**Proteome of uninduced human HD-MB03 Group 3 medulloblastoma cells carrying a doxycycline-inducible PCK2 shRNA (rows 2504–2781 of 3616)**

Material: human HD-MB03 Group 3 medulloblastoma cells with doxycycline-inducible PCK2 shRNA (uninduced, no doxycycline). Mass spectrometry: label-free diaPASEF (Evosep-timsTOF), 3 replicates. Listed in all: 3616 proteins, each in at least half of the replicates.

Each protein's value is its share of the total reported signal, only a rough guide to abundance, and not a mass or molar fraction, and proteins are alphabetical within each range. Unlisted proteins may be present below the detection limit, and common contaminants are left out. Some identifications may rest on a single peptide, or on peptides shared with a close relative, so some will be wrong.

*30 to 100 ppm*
{"Gene": "AAMP", "Protein": "Angio-associated migratory cell protein"}
{"Gene": "ABCB6", "Protein": "ATP-binding cassette sub-family B member 6"}
{"Gene": "ABCC1", "Protein": "Multidrug resistance-associated protein 1"}
{"Gene": "ABCC4", "Protein": "ATP-binding cassette sub-family C member 4"}
{"Gene": "ABCD3", "Protein": "ATP-binding cassette sub-family D member 3"}
{"Gene": "ABI1", "Protein": "Abl interactor 1"}
{"Gene": "ACBD3", "Protein": "Golgi resident protein GCP60"}
{"Gene": "ACOX1", "Protein": "Peroxisomal acyl-coenzyme A oxidase 1"}
{"Gene": "AGAP3", "Protein": "Arf-GAP with GTPase, ANK repeat and PH domain-containing protein 3"}
{"Gene": "AGRN", "Protein": "Agrin"}
{"Gene": "ALCAM", "Protein": "CD166 antigen"}
{"Gene": "ALG1", "Protein": "Chitobiosyldiphosphodolichol beta-mannosyltransferase"}
{"Gene": "ALG5", "Protein": "Dolichyl-phosphate beta-glucosyltransferase"}
{"Gene": "ANKRD17", "Protein": "Ankyrin repeat domain-containing protein 17"}
{"Gene": "ASH2L", "Protein": "Set1/Ash2 histone methyltransferase complex subunit ASH2"}
{"Gene": "ATAD1", "Protein": "Outer mitochondrial transmembrane helix translocase"}
{"Gene": "ATL3", "Protein": "Atlastin-3"}
{"Gene": "ATP2C1", "Protein": "Calcium-transporting ATPase type 2C member 1"}
{"Gene": "ATP5IF1", "Protein": "ATPase inhibitor, mitochondrial"}
{"Gene": "ATP6V1H", "Protein": "V-type proton ATPase subunit H"}
{"Gene": "ATRX", "Protein": "Transcriptional regulator ATRX"}
{"Gene": "AURKB", "Protein": "Aurora kinase B"}
{"Gene": "B2M", "Protein": "Beta-2-microglobulin"}
{"Gene": "B4GAT1", "Protein": "Beta-1,4-glucuronyltransferase 1"}
{"Gene": "BCKDHA", "Protein": "2-oxoisovalerate dehydrogenase subunit alpha, mitochondrial"}
{"Gene": "BRD2", "Protein": "Bromodomain-containing protein 2"}
{"Gene": "BRPF3", "Protein": "Bromodomain and PHD finger-containing protein 3"}
{"Gene": "BTF3", "Protein": "Transcription factor BTF3"}
{"Gene": "C1orf122", "Protein": "Uncharacterized protein C1orf122"}
{"Gene": "C1orf52", "Protein": "UPF0690 protein C1orf52"}
{"Gene": "CARS2", "Protein": "Probable cysteine--tRNA ligase, mitochondrial"}
{"Gene": "CCDC12", "Protein": "Coiled-coil domain-containing protein 12"}
{"Gene": "CD2BP2", "Protein": "CD2 antigen cytoplasmic tail-binding protein 2"}
{"Gene": "CD46", "Protein": "Membrane cofactor protein"}
{"Gene": "CDK5RAP3", "Protein": "CDK5 regulatory subunit-associated protein 3"}
{"Gene": "CHD1", "Protein": "Chromodomain-helicase-DNA-binding protein 1"}
{"Gene": "CHD1L", "Protein": "Chromodomain-helicase-DNA-binding protein 1-like"}
{"Gene": "CHD8", "Protein": "Chromodomain-helicase-DNA-binding protein 8"}
{"Gene": "CIRBP", "Protein": "Cold-inducible RNA-binding protein"}
{"Gene": "CLIP1", "Protein": "CAP-Gly domain-containing linker protein 1"}
{"Gene": "COA6", "Protein": "Cytochrome c oxidase assembly factor 6 homolog"}
{"Gene": "COASY", "Protein": "Bifunctional coenzyme A synthase"}
{"Gene": "COIL", "Protein": "Coilin"}
{"Gene": "COPS6", "Protein": "COP9 signalosome complex subunit 6"}
{"Gene": "COX7C", "Protein": "Cytochrome c oxidase subunit 7C, mitochondrial"}
{"Gene": "CPSF2", "Protein": "Cleavage and polyadenylation specificity factor subunit 2"}
{"Gene": "CSNK2A2", "Protein": "Casein kinase II subunit alpha'"}
{"Gene": "CTCF", "Protein": "Transcriptional repressor CTCF"}
{"Gene": "CTPS2", "Protein": "CTP synthase 2"}
{"Gene": "CTU1", "Protein": "Cytoplasmic tRNA 2-thiolation protein 1"}
{"Gene": "CUEDC2", "Protein": "CUE domain-containing protein 2"}
{"Gene": "CWC27", "Protein": "Spliceosome-associated protein CWC27 homolog"}
{"Gene": "DCTN4", "Protein": "Dynactin subunit 4"}
{"Gene": "DDA1", "Protein": "DET1- and DDB1-associated protein 1"}
{"Gene": "DDAH2", "Protein": "Putative hydrolase DDAH2"}
{"Gene": "DDX20", "Protein": "Probable ATP-dependent RNA helicase DDX20"}
{"Gene": "DDX52", "Protein": "Probable ATP-dependent RNA helicase DDX52"}
{"Gene": "DDX55", "Protein": "ATP-dependent RNA helicase DDX55"}
{"Gene": "DENND4A", "Protein": "C-myc promoter-binding protein"}
{"Gene": "DHX16", "Protein": "Pre-mRNA-splicing factor ATP-dependent RNA helicase DHX16"}
{"Gene": "DNAJC8", "Protein": "DnaJ homolog subfamily C member 8"}
{"Gene": "DNAJC9", "Protein": "DnaJ homolog subfamily C member 9"}
{"Gene": "DNASE2", "Protein": "Deoxyribonuclease-2-alpha"}
{"Gene": "DNMBP", "Protein": "Dynamin-binding protein"}
{"Gene": "DNPH1", "Protein": "5-hydroxymethyl-dUMP N-hydrolase"}
{"Gene": "DOCK2", "Protein": "Dedicator of cytokinesis protein 2"}
{"Gene": "DTD1", "Protein": "D-aminoacyl-tRNA deacylase 1"}
{"Gene": "ECI2", "Protein": "Enoyl-CoA delta isomerase 2"}
{"Gene": "EHMT2", "Protein": "Histone-lysine N-methyltransferase EHMT2"}
{"Gene": "EIF4E2", "Protein": "Eukaryotic translation initiation factor 4E type 2"}
{"Gene": "EIF4G3", "Protein": "Eukaryotic translation initiation factor 4 gamma 3"}
{"Gene": "EMG1", "Protein": "Ribosomal RNA small subunit methyltransferase NEP1"}
{"Gene": "ENOPH1", "Protein": "Enolase-phosphatase E1"}
{"Gene": "ERAL1", "Protein": "GTPase Era, mitochondrial"}
{"Gene": "EXOC4", "Protein": "Exocyst complex component 4"}
{"Gene": "EXOC7", "Protein": "Exocyst complex component 7"}
{"Gene": "EXOSC6", "Protein": "Exosome complex component MTR3"}
{"Gene": "FAM120B", "Protein": "Constitutive coactivator of peroxisome proliferator-activated receptor gamma"}
{"Gene": "FANCI", "Protein": "Fanconi anemia group I protein"}
{"Gene": "FKBP1A", "Protein": "Peptidyl-prolyl cis-trans isomerase FKBP1A"}
{"Gene": "FLII", "Protein": "Protein flightless-1 homolog"}
{"Gene": "FSIP2", "Protein": "Fibrous sheath-interacting protein 2"}
{"Gene": "GABPA", "Protein": "GA-binding protein alpha chain"}
{"Gene": "GAMT", "Protein": "Guanidinoacetate N-methyltransferase"}
{"Gene": "GDI1", "Protein": "Rab GDP dissociation inhibitor alpha"}
{"Gene": "GNAI1", "Protein": "Guanine nucleotide-binding protein G(i) subunit alpha-1"}
{"Gene": "GNL1", "Protein": "Guanine nucleotide-binding protein-like 1"}
{"Gene": "GNPAT", "Protein": "Dihydroxyacetone phosphate acyltransferase"}
{"Gene": "GRWD1", "Protein": "Glutamate-rich WD repeat-containing protein 1"}
{"Gene": "GSE1", "Protein": "Genetic suppressor element 1"}
{"Gene": "GSTM3", "Protein": "Glutathione S-transferase Mu 3"}
{"Gene": "HARS2", "Protein": "Histidine--tRNA ligase, mitochondrial"}
{"Gene": "HAUS6", "Protein": "HAUS augmin-like complex subunit 6"}
{"Gene": "HIBCH", "Protein": "3-hydroxyisobutyryl-CoA hydrolase, mitochondrial"}
{"Gene": "HINT2", "Protein": "Adenosine 5'-monophosphoramidase HINT2"}
{"Gene": "HIP1R", "Protein": "Huntingtin-interacting protein 1-related protein"}
{"Gene": "HMCES", "Protein": "Abasic site processing protein HMCES"}
{"Gene": "HMGCS1", "Protein": "Hydroxymethylglutaryl-CoA synthase, cytoplasmic"}
{"Gene": "HPF1", "Protein": "Histone PARylation factor 1"}
{"Gene": "HSPA14", "Protein": "Heat shock 70 kDa protein 14"}
{"Gene": "HSPA2", "Protein": "Heat shock-related 70 kDa protein 2"}
{"Gene": "HTATSF1", "Protein": "17S U2 SnRNP complex component HTATSF1"}
{"Gene": "HTT", "Protein": "Huntingtin"}
{"Gene": "IBA57", "Protein": "Iron-sulfur cluster assembly factor IBA57, mitochondrial"}
{"Gene": "IDI1", "Protein": "Isopentenyl-diphosphate Delta-isomerase 1"}
{"Gene": "IGSF3", "Protein": "Immunoglobulin superfamily member 3"}
{"Gene": "ILK", "Protein": "Scaffold protein ILK"}
{"Gene": "INCENP", "Protein": "Inner centromere protein"}
{"Gene": "INPP5A", "Protein": "Inositol polyphosphate-5-phosphatase A"}
{"Gene": "IRGQ", "Protein": "Immunity-related GTPase family Q protein"}
{"Gene": "ITPA", "Protein": "Inosine triphosphate pyrophosphatase"}
{"Gene": "JAM3", "Protein": "Junctional adhesion molecule C"}
{"Gene": "KDM2A", "Protein": "Lysine-specific demethylase 2A"}
{"Gene": "KGD4", "Protein": "Alpha-ketoglutarate dehydrogenase component 4"}
{"Gene": "KIF22", "Protein": "Kinesin-like protein KIF22"}
{"Gene": "KIF2A", "Protein": "Kinesin-like protein KIF2A"}
{"Gene": "KRTCAP2", "Protein": "Dolichyl-diphosphooligosaccharide--protein glycosyltransferase subunit KCP2"}
{"Gene": "LACTB2", "Protein": "Endoribonuclease LACTB2"}
{"Gene": "LAMTOR5", "Protein": "Ragulator complex protein LAMTOR5"}
{"Gene": "LDAH", "Protein": "Lipid droplet-associated hydrolase"}
{"Gene": "LEMD3", "Protein": "Inner nuclear membrane protein Man1"}
{"Gene": "LRWD1", "Protein": "Leucine-rich repeat and WD repeat-containing protein 1"}
{"Gene": "LYRM4", "Protein": "LYR motif-containing protein 4"}
{"Gene": "LYSMD2", "Protein": "LysM and putative peptidoglycan-binding domain-containing protein 2"}
{"Gene": "MAFG", "Protein": "Transcription factor MafG"}
{"Gene": "MAPK8", "Protein": "Mitogen-activated protein kinase 8"}
{"Gene": "MARCKSL1", "Protein": "MARCKS-related protein"}
{"Gene": "MARS2", "Protein": "Methionine--tRNA ligase, mitochondrial"}
{"Gene": "MED24", "Protein": "Mediator of RNA polymerase II transcription subunit 24"}
{"Gene": "MIA3", "Protein": "Transport and Golgi organization protein 1 homolog"}
{"Gene": "MIER1", "Protein": "Mesoderm induction early response protein 1"}
{"Gene": "MMS19", "Protein": "MMS19 nucleotide excision repair protein homolog"}
{"Gene": "MRPL40", "Protein": "Large ribosomal subunit protein mL40"}
{"Gene": "MRPS31", "Protein": "Small ribosomal subunit protein mS31"}
{"Gene": "MRPS9", "Protein": "Small ribosomal subunit protein uS9m"}
{"Gene": "MSRB3", "Protein": "Methionine-R-sulfoxide reductase B3"}
{"Gene": "MT-ND5", "Protein": "NADH-ubiquinone oxidoreductase chain 5"}
{"Gene": "MT-ND6", "Protein": "NADH-ubiquinone oxidoreductase chain 6"}
{"Gene": "MTOR", "Protein": "Serine/threonine-protein kinase mTOR"}
{"Gene": "NAA30", "Protein": "N-alpha-acetyltransferase 30"}
{"Gene": "NAA40", "Protein": "N-alpha-acetyltransferase 40"}
{"Gene": "NCKAP1", "Protein": "Nck-associated protein 1"}
{"Gene": "NCOR2", "Protein": "Nuclear receptor corepressor 2"}
{"Gene": "NDUFA11", "Protein": "NADH dehydrogenase [ubiquinone] 1 alpha subcomplex subunit 11"}
{"Gene": "NDUFA13", "Protein": "NADH dehydrogenase [ubiquinone] 1 alpha subcomplex subunit 13"}
{"Gene": "NDUFA2", "Protein": "NADH dehydrogenase [ubiquinone] 1 alpha subcomplex subunit 2"}
{"Gene": "NDUFAB1", "Protein": "Acyl carrier protein, mitochondrial"}
{"Gene": "NDUFAF4", "Protein": "NADH dehydrogenase [ubiquinone] 1 alpha subcomplex assembly factor 4"}
{"Gene": "NDUFS4", "Protein": "NADH dehydrogenase [ubiquinone] iron-sulfur protein 4, mitochondrial"}
{"Gene": "NELFB", "Protein": "Negative elongation factor B"}
{"Gene": "NIPBL", "Protein": "Nipped-B-like protein"}
{"Gene": "NRBP1", "Protein": "Nuclear receptor-binding protein"}
{"Gene": "NSD2", "Protein": "Histone-lysine N-methyltransferase NSD2"}
{"Gene": "NT5DC3", "Protein": "5'-nucleotidase domain-containing protein 3"}
{"Gene": "NUDT15", "Protein": "Nucleotide triphosphate diphosphatase NUDT15"}
{"Gene": "NUP54", "Protein": "Nucleoporin p54"}
{"Gene": "ORC4", "Protein": "Origin recognition complex subunit 4"}
{"Gene": "PACSIN3", "Protein": "Protein kinase C and casein kinase substrate in neurons protein 3"}
{"Gene": "PAXX", "Protein": "Protein PAXX"}
{"Gene": "PC", "Protein": "Pyruvate carboxylase, mitochondrial"}
{"Gene": "PDLIM3", "Protein": "PDZ and LIM domain protein 3"}
{"Gene": "PEX11B", "Protein": "Peroxisomal membrane protein 11B"}
{"Gene": "PGAP1", "Protein": "GPI inositol-deacylase"}
{"Gene": "PGM3", "Protein": "Phosphoacetylglucosamine mutase"}
{"Gene": "PHF3", "Protein": "PHD finger protein 3"}
{"Gene": "PHPT1", "Protein": "14 kDa phosphohistidine phosphatase"}
{"Gene": "PIP4K2C", "Protein": "Phosphatidylinositol 5-phosphate 4-kinase type-2 gamma"}
{"Gene": "PLEKHA1", "Protein": "Pleckstrin homology domain-containing family A member 1"}
{"Gene": "PLPBP", "Protein": "Pyridoxal phosphate homeostasis protein"}
{"Gene": "PM20D2", "Protein": "Xaa-Arg dipeptidase"}
{"Gene": "PMS1", "Protein": "PMS1 protein homolog 1"}
{"Gene": "PNISR", "Protein": "Arginine/serine-rich protein PNISR"}
{"Gene": "POFUT1", "Protein": "GDP-fucose protein O-fucosyltransferase 1"}
{"Gene": "POLD2", "Protein": "DNA polymerase delta subunit 2"}
{"Gene": "POLDIP2", "Protein": "Polymerase delta-interacting protein 2"}
{"Gene": "POLE", "Protein": "DNA polymerase epsilon catalytic subunit A"}
{"Gene": "POLR1C", "Protein": "DNA-directed RNA polymerases I and III subunit RPAC1"}
{"Gene": "POLR1E", "Protein": "DNA-directed RNA polymerase I subunit RPA49"}
{"Gene": "POLR1F", "Protein": "DNA-directed RNA polymerase I subunit RPA43"}
{"Gene": "POLR2C", "Protein": "DNA-directed RNA polymerase II subunit RPB3"}
{"Gene": "PPFIBP2", "Protein": "Liprin-beta-2"}
{"Gene": "PPP1R12A", "Protein": "Protein phosphatase 1 regulatory subunit 12A"}
{"Gene": "PPP1R8", "Protein": "Nuclear inhibitor of protein phosphatase 1"}
{"Gene": "PPP1R9B", "Protein": "Neurabin-2"}
{"Gene": "PRIM1", "Protein": "DNA primase small subunit"}
{"Gene": "PRKAR1A", "Protein": "cAMP-dependent protein kinase type I-alpha regulatory subunit"}
{"Gene": "PROCR", "Protein": "Endothelial protein C receptor"}
{"Gene": "PRUNE1", "Protein": "Exopolyphosphatase PRUNE1"}
{"Gene": "PSMD9", "Protein": "26S proteasome non-ATPase regulatory subunit 9"}
{"Gene": "PSME4", "Protein": "Proteasome activator complex subunit 4"}
{"Gene": "PTMS", "Protein": "Parathymosin"}
{"Gene": "PUM3", "Protein": "Pumilio homolog 3"}
{"Gene": "PYCR3", "Protein": "Pyrroline-5-carboxylate reductase 3"}
{"Gene": "QRSL1", "Protein": "Glutamyl-tRNA(Gln) amidotransferase subunit A, mitochondrial"}
{"Gene": "RAB31", "Protein": "Ras-related protein Rab-31"}
{"Gene": "RABGGTA", "Protein": "Geranylgeranyl transferase type-2 subunit alpha"}
{"Gene": "RACGAP1", "Protein": "Rac GTPase-activating protein 1"}
{"Gene": "RAD50", "Protein": "DNA repair protein RAD50"}
{"Gene": "RALGAPB", "Protein": "Ral GTPase-activating protein subunit beta"}
{"Gene": "RBM22", "Protein": "Pre-mRNA-splicing factor RBM22"}
{"Gene": "RBM3", "Protein": "RNA-binding protein 3"}
{"Gene": "RBM33", "Protein": "RNA-binding protein 33"}
{"Gene": "RBMS1", "Protein": "RNA-binding motif, single-stranded-interacting protein 1"}
{"Gene": "RCL1", "Protein": "RNA 3'-terminal phosphate cyclase-like protein"}
{"Gene": "RCN2", "Protein": "Reticulocalbin-2"}
{"Gene": "RFT1", "Protein": "Man(5)GlcNAc(2)-PP-dolichol translocation protein RFT1"}
{"Gene": "RFTN1", "Protein": "Raftlin"}
{"Gene": "RIOX1", "Protein": "Ribosomal oxygenase 1"}
{"Gene": "RNF20", "Protein": "E3 ubiquitin-protein ligase BRE1A"}
{"Gene": "RPS6KB1", "Protein": "Ribosomal protein S6 kinase beta-1"}
{"Gene": "RRAGC/RRAGD", "Protein": "Ras-related GTP-binding protein C"}
{"Gene": "RRAS", "Protein": "Ras-related protein R-Ras"}
{"Gene": "RREB1", "Protein": "Ras-responsive element-binding protein 1"}
{"Gene": "RTL8C", "Protein": "Retrotransposon Gag-like protein 8C"}
{"Gene": "RWDD1", "Protein": "RWD domain-containing protein 1"}
{"Gene": "SACS", "Protein": "Sacsin"}
{"Gene": "SAP30BP", "Protein": "SAP30-binding protein"}
{"Gene": "SARM1", "Protein": "NAD(+) hydrolase SARM1"}
{"Gene": "SCAF11", "Protein": "Protein SCAF11"}
{"Gene": "SCAMP1", "Protein": "Secretory carrier-associated membrane protein 1"}
{"Gene": "SCRN3", "Protein": "Secernin-3"}
{"Gene": "SDAD1", "Protein": "Protein SDA1 homolog"}
{"Gene": "SEC24B", "Protein": "Protein transport protein Sec24B"}
{"Gene": "SHC1", "Protein": "SHC-transforming protein 1"}
{"Gene": "SHTN1", "Protein": "Shootin-1"}
{"Gene": "SLC25A10", "Protein": "Mitochondrial dicarboxylate carrier"}
{"Gene": "SLC25A17", "Protein": "Peroxisomal membrane protein PMP34"}
{"Gene": "SLC33A1", "Protein": "Acetyl-coenzyme A transporter 1"}
{"Gene": "SMARCA2", "Protein": "SWI/SNF-related matrix-associated actin-dependent regulator of chromatin subfamily A member 2"}
{"Gene": "SMARCAD1", "Protein": "SWI/SNF-related matrix-associated actin-dependent regulator of chromatin subfamily A containing DEAD/H box 1"}
{"Gene": "SMARCD2", "Protein": "SWI/SNF-related matrix-associated actin-dependent regulator of chromatin subfamily D member 2"}
{"Gene": "SNX27", "Protein": "Sorting nexin-27"}
{"Gene": "SNX6", "Protein": "Sorting nexin-6"}
{"Gene": "SOAT1", "Protein": "Sterol O-acyltransferase 1"}
{"Gene": "SPTLC1", "Protein": "Serine palmitoyltransferase 1"}
{"Gene": "SRP19", "Protein": "Signal recognition particle 19 kDa protein"}
{"Gene": "SSU72", "Protein": "RNA polymerase II subunit A C-terminal domain phosphatase SSU72"}
{"Gene": "STAT3", "Protein": "Signal transducer and activator of transcription 3"}
{"Gene": "STEAP3", "Protein": "Metalloreductase STEAP3"}
{"Gene": "STRADA", "Protein": "STE20-related kinase adapter protein alpha"}
{"Gene": "SUGP1", "Protein": "SURP and G-patch domain-containing protein 1"}
{"Gene": "TAF1B", "Protein": "TATA box-binding protein-associated factor RNA polymerase I subunit B"}
{"Gene": "TASOR2", "Protein": "Protein TASOR 2"}
{"Gene": "TATDN1", "Protein": "Deoxyribonuclease TATDN1"}
{"Gene": "TBC1D13", "Protein": "TBC1 domain family member 13"}
{"Gene": "TBC1D23", "Protein": "TBC1 domain family member 23"}
{"Gene": "TBCC", "Protein": "Tubulin-specific chaperone C"}
{"Gene": "TBL2", "Protein": "Transducin beta-like protein 2"}
{"Gene": "THOC1", "Protein": "THO complex subunit 1"}
{"Gene": "TLE1", "Protein": "Transducin-like enhancer protein 1"}
{"Gene": "TM9SF1", "Protein": "Transmembrane 9 superfamily member 1"}
{"Gene": "TMED4", "Protein": "Transmembrane emp24 domain-containing protein 4"}
{"Gene": "TMEM263", "Protein": "Transmembrane protein 263"}
{"Gene": "TMX2", "Protein": "Thioredoxin-related transmembrane protein 2"}
{"Gene": "TOR1AIP1", "Protein": "Torsin-1A-interacting protein 1"}
{"Gene": "TP53BP1", "Protein": "TP53-binding protein 1"}
{"Gene": "TRAPPC12", "Protein": "Trafficking protein particle complex subunit 12"}
{"Gene": "TRPM7", "Protein": "Transient receptor potential cation channel subfamily M member 7"}
{"Gene": "TXNDC17", "Protein": "Thioredoxin domain-containing protein 17"}
{"Gene": "TXNL1", "Protein": "Thioredoxin-like protein 1"}
{"Gene": "UBE2E3", "Protein": "Ubiquitin-conjugating enzyme E2 E3"}
{"Gene": "UCHL3", "Protein": "Ubiquitin carboxyl-terminal hydrolase isozyme L3"}
{"Gene": "UCK2", "Protein": "Uridine-cytidine kinase 2"}
{"Gene": "UHRF2", "Protein": "E3 ubiquitin-protein ligase UHRF2"}
{"Gene": "UQCRH", "Protein": "Cytochrome b-c1 complex subunit 6, mitochondrial"}
{"Gene": "URB1", "Protein": "Nucleolar pre-ribosomal-associated protein 1"}
{"Gene": "USP11", "Protein": "Ubiquitin carboxyl-terminal hydrolase 11"}
{"Gene": "USP36", "Protein": "Ubiquitin carboxyl-terminal hydrolase 36"}
{"Gene": "VASP", "Protein": "Vasodilator-stimulated phosphoprotein"}
{"Gene": "VGLL4", "Protein": "Transcription cofactor vestigial-like protein 4"}
{"Gene": "VMA21", "Protein": "Vacuolar ATPase assembly integral membrane protein VMA21"}
{"Gene": "WAC", "Protein": "WW domain-containing adapter protein with coiled-coil"}
{"Gene": "WAPL", "Protein": "Wings apart-like protein homolog"}
{"Gene": "WRNIP1", "Protein": "ATPase WRNIP1"}
{"Gene": "ZFHX4", "Protein": "Zinc finger homeobox protein 4"}
{"Gene": "ZMYM2", "Protein": "Zinc finger MYM-type protein 2"}
{"Gene": "ZNG1B", "Protein": "Zinc-regulated GTPase metalloprotein activator 1B"}
{"Gene": "ZNHIT2", "Protein": "Zinc finger HIT domain-containing protein 2"}